Plastin 1 (PLS1) in Sus scrofa [A0A287BI79]

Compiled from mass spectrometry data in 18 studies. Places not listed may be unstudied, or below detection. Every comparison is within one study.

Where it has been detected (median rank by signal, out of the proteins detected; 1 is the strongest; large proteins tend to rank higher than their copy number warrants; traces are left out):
  jejunum: rank 61 of 3500 (1 study)
  duodenum: rank 120 of 3500 (1 study)
  stomach pylorus: rank 140 of 3000 (1 study)
  IPEC-J2 cells: rank 120 of 2000 (1 study)
  distal colon: rank 150 of 3200 (1 study)
  IPEC-J2 cells (Sus scrofa with Salmonella enterica): rank 140 of 2100 (1 study)
  endometrium: rank 220 of 5100 (1 study)
  kidney: rank 240 of 3300 (1 study)
  stomach fundus: rank 210 of 2400 (1 study)
  cecum: rank 310 of 3500 (1 study)
  ileum: rank 370 of 3300 (1 study)
  small intestine submucosa: rank 270 of 1300 (1 study)
  lung: rank 590 of 4600 (1 study)
  pancreatic ductal organoids: rank 930 of 8300 (1 study)
  liver: rank 820 of 5600 (1 study)
  proximal colon: rank 850 of 3500 (1 study)
  lung: rank 1100 of 4200 (2 studies, 610 to 1500)
  anterior pituitary cells: rank 1800 of 6400 (1 study)
  pancreas: rank 2900 of 6500 (2 studies, 1700 to 4100)

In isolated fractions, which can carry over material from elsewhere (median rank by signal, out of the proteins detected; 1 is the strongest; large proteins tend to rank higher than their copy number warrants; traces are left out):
  seminal plasma, extracellular vesicles: rank 160 of 1500 (4 studies, 37 to 280)
  kidney, cytosol: rank 390 of 1600 (1 study)

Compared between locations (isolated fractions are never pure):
  jejunum vs proximal colon [gastrointestinal mucus of adult pig]: 1.9× higher (n=3)